**gos1, Protein transport protein gos1, Schizosaccharomyces pombe**

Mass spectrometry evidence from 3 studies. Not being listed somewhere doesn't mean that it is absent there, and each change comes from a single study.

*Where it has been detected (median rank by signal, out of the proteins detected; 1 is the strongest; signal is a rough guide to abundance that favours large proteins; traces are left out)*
- cultured cells; no. 2100 of 3600 (1 study)

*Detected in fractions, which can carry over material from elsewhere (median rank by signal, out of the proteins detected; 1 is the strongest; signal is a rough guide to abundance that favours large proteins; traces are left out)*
- cultured cells, culture medium; no. 700 of 2800 (1 study)

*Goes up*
- Schizosaccharomyces pombe whole-cell lysates | phosphate-free medium for 4 h vs before starvation | 1.7-fold
- Schizosaccharomyces pombe whole-cell lysates | phosphate-free medium for 8 h vs before starvation | 2.3-fold